CPN60II (Chaperonin CPN60-2, mitochondrial) in Zea mays

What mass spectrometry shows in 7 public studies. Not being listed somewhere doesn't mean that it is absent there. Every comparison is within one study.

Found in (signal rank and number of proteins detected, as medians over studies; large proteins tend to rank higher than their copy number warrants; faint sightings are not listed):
- root | no. 350 of 1000 (4 studies, 200 to 850)
- leaf | no. 440 of 1500 (1 study)
- embryo | no. 780 of 1700 (1 study)

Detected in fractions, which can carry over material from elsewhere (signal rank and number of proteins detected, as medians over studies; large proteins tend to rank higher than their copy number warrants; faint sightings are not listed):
- root, soluble fraction | no. 130 of 1100 (1 study)
- leaf, depleted of abundant proteins | no. 410 of 2100 (1 study)